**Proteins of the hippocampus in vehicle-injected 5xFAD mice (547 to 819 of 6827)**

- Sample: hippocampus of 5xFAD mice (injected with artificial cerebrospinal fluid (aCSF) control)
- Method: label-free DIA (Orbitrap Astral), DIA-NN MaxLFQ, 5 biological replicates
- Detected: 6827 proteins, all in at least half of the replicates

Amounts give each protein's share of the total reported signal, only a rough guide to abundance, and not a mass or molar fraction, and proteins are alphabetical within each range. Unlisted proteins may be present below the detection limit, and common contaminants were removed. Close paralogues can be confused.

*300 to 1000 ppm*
- Acot2 [Q9QYR9]
- Apod [P51910]
- Atp2b3 [A2ALL9]
- Atp6v1c1 [Q9Z1G3]
- Bcan [Q61361]
- Ctsz [Q9WUU7]
- Cyc1 [Q9D0M3]
- Dlg1 [Q811D0]
- Dtd1 [Q9DD18]
- Eef2 [P58252]
- Gnas [P63094]
- Gsto1 [O09131]
- Hdhd2 [Q3UGR5]
- Hibadh [Q99L13]
- Hmox1 [P14901]
- Hsd17b10 [O08756]
- Igsf8 [Q8R366]
- Lancl1 [O89112]
- Mapre1 [Q61166]
- Me3 [Q8BMF3]
- Ndufb3 [Q9CQZ6]
- Nme2 [Q01768]
- Nudc [O35685]
- Pabpc1 [P29341]
- Pdcd6ip [Q9WU78]
- Pgm2l1 [Q8CAA7]
- Ppa1 [Q9D819]
- Ppp1r2 [Q9DCL8]
- Psma5 [Q9Z2U1]
- Psmb6 [Q60692]
- Psph [Q99LS3]
- Reep5 [G3X8R0]
- Sdhb [Q9CQA3]
- Sgip1 [Q8VD37]
- Sgta [Q8BJU0]
- Slc6a9 [P28571]
- Srr [Q9QZX7]
- Syp [Q62277]
- Timm9 [Q9WV98]
- Tmx4 [Q8C0L0]
- Tomm22 [Q9CPQ3]
- Vta1 [Q9CR26]

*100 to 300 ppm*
- Abhd16a [Q9Z1Q2]
- Acaa2 [Q8BWT1]
- Acad9 [Q8JZN5]
- Accs [A2AIG8]
- Acsbg1 [Q99PU5]
- Acsl1 [P41216]
- Actr3 [Q99JY9]
- Adss1 [P28650]
- Agpat1 [O35083]
- Agpat3 [Q9D517]
- Ahcyl1 [Q80SW1]
- Ahsa1 [Q8BK64]
- Ak2 [Q9WTP6]
- Akr1a1 [Q9JII6]
- Aldh1a1 [P24549]
- Ap1b1 [O35643]
- Apex1 [P28352]
- Api5 [O35841]
- App [P12023]
- Arf4 [P61750]
- Arfgef2 [A2A5R2]
- Arhgap1 [Q5FWK3]
- Armc1 [Q9D7A8]
- Armc10 [Q9D0L7]
- Arpc3 [Q9JM76]
- Arsb [P50429]
- Asl [Q91YI0]
- Ass1 [P16460]
- Atg7 [Q9D906]
- Atic [Q9CWJ9]
- Atp2b4 [Q6Q477]
- Bag6 [Q9Z1R2]
- Bcat1 [P24288]
- Blmh [Q8R016]
- Blvra [Q9CY64]
- Btf3l4 [Q9CQH7]
- C1qa [P98086]
- C1qb [P14106]
- Camk1d [Q8BW96]
- Capns1 [O88456]
- Cbr1 [P48758]
- Cbr3 [Q8K354]
- Cct6a [P80317]
- Cfl2 [P45591]
- Cltc [Q68FD5]
- Clu [Q06890]
- Clybl [Q8R4N0]
- Cmpk2 [Q3U5Q7]
- Coasy [Q9DBL7]
- Coq9 [Q8K1Z0]
- Cox5a [P12787]
- Crip2 [Q9DCT8]
- Crk [Q64010]
- Cryz [P47199]
- Cse1l [Q9ERK4]
- Dctn2 [Q99KJ8]
- Dgkh [D3YXJ0]
- Dhrs1 [Q99L04]
- Diras2 [Q5PR73]
- Dlg2 [Q91XM9]
- Dnm3 [Q8BZ98]
- Dpp10 [Q6NXK7]
- Dpp6 [Q9Z218]
- Dync1li1 [Q8R1Q8]
- Dynlrb1 [P62627]
- Eci1 [P42125]
- Eci2 [Q9WUR2]
- Enoph1 [Q8BGB7]
- Ephx1 [Q9D379]
- Fam162a [Q9D6U8]
- Fbxo2 [Q80UW2]
- Fxyd6 [Q9D164]
- Gaa [P70699]
- Gars1 [Q9CZD3]
- Gdap1 [O88741]
- Gdap1l1 [Q8VE33]
- Gdpd1 [Q9CRY7]
- Gja1 [P23242]
- Glrx3 [Q9CQM9]
- Gmps [Q3THK7]
- Gnaz [O70443]
- Gnb5 [P62881]
- Gng13 [Q9JMF3]
- Gpr37l1 [Q99JG2]
- Gpx1 [P11352]
- Grk2 [Q99MK8]
- Hdgfl3 [Q9JMG7]
- Hebp1 [Q9R257]
- Hibch [Q8QZS1]
- Hmgb1 [P63158]
- Hpcal1 [P62748]
- Hsbp1 [Q9CQZ1]
- Hspa1b [P17879]
- Hspa2 [P17156]
- Hyou1 [Q9JKR6]
- Idh3g [P70404]
- Inpp1 [P49442]
- Ipo7 [Q9EPL8]
- Irgq [Q8VIM9]
- Isoc1 [Q91V64]
- Kctd12 [Q6WVG3]
- Khsrp [Q3U0V1]
- Kiaa0513 [Q8R0A7]
- Kpnb1 [P70168]
- Kras [P32883]
- L1cam [P11627]
- Lingo1 [Q9D1T0]
- Lnpk [Q7TQ95]
- Lyrm7 [Q9DA03]
- Mag [P20917]
- Map4 [P27546]
- Mapk10 [Q61831]
- Mapk9 [Q9WTU6]
- Mapre2 [Q8R001]
- Mat2a [Q3THS6]
- Mat2b [Q99LB6]
- Me1 [P06801]
- Mien1 [Q9CQ86]
- Mob4 [Q6PEB6]
- Mpi [Q924M7]
- Mpst [Q99J99]
- Mrpl12 [Q9DB15]
- Msrb2 [Q78J03]
- Mtnd1 [P03888]
- Myl6 [Q60605]
- Nae1 [Q8VBW6]
- Napg [Q9CWZ7]
- Naxd [Q9CZ42]
- Ndrg1 [Q62433]
- Ndufb5 [Q9CQH3]
- Ndufs7 [Q9DC70]
- Nnt [Q61941]
- Nol3 [Q9D1X0]
- Nrcam [Q810U4]
- Nrgn [P60761]
- Nsfl1c [Q9CZ44]
- Nt5c [Q9JM14]
- Numbl [O08919]
- Oat [P29758]
- Ociad1 [Q9CRD0]
- Ogt [Q8CGY8]
- Pa2g4 [P50580]
- Pacs1 [Q8K212]
- Paics [Q9DCL9]
- Pak2 [Q8CIN4]
- Pals2 [Q9JLB0]
- Pcdh1 [F7BJK1]
- Pcsk1n [Q9QXV0]
- Pde1b [Q01065]
- Pdxk [Q8K183]
- Pex5l [Q8C437]
- Pfdn1 [Q9CWM4]
- Pgd [Q9DCD0]
- Pgls [Q9CQ60]
- Phf20l1 [Q8CCJ9]
- Phyhipl [Q8BGT8]
- Plcb1 [Q9Z1B3]
- Pls3 [Q99K51]
- Por [P37040]
- Ppa2 [Q91VM9]
- Ppm1a [P49443]
- Ppme1 [Q8BVQ5]
- Ppp2r5d [Q7TNL5]
- Prdx3 [P20108]
- Prkacb [P68181]
- Psip1 [Q99JF8]
- Psma2 [P49722]
- Psma3 [O70435]
- Psmb7 [P70195]
- Psmd13 [Q9WVJ2]
- Psmd3 [P14685]
- Psmd6 [Q99JI4]
- Pygb [Q8CI94]
- Rab31 [Q921E2]
- Rab35 [Q6PHN9]
- Rab39b [Q8BHC1]
- Rab6b [P61294]
- Rac1 [P63001]
- Rad23b [P54728]
- Ralb [Q9JIW9]
- Ranbp1 [P34022]
- Rheb [Q921J2]
- Rhoa [Q9QUI0]
- Rph3a [P47708]
- Rps12 [P63323]
- S100b [P50114]
- Sarnp [Q9D1J3]
- Scarb2 [O35114]
- Sccpdh [Q8R127]
- Scp2 [P32020]
- Scrn3 [Q3TMH2]
- Sec22b [O08547]
- Sec31a [Q3UPL0]
- Sec61b [Q9CQS8]
- Selenbp1 [P17563]
- Serpinb1a [Q9D154]
- Sh3bgrl [Q9JJU8]
- Sh3glb1 [Q9JK48]
- Slc25a23 [Q6GQS1]
- Slc2a1 [P17809]
- Slc30a3 [P97441]
- Snx12 [O70493]
- Sptbn1 [Q62261]
- Sri [Q6P069]
- Sub1 [P11031]
- Sv2a [Q9JIS5]
- Syn3 [Q8JZP2]
- Syt2 [P46097]
- Tbca [P48428]
- Tceal5 [Q8CCT4]
- Tcp1 [P11983]
- Thop1 [Q8C1A5]
- Tmed9 [Q99KF1]
- Tmem109 [Q3UBX0]
- Tmem35a [Q9D328]
- Tmx1 [Q8VBT0]
- Tpd52 [Q62393]
- Tpd52l2 [Q9CYZ2]
- Tsc22d1 [P62500]
- Ttr [P07309]
- Tubb6 [Q922F4]
- Ube2k [P61087]
- Ube2m [P61082]
- Ubqln1 [Q8R317]
- Ubqln2 [Q9QZM0]
- Uqcr10 [Q8R1I1]
- Uqcrq [Q9CQ69]
- Vma21 [Q78T54]
- Wars1 [P32921]
- Xpo1 [Q6P5F9]
- Yars1 [Q91WQ3]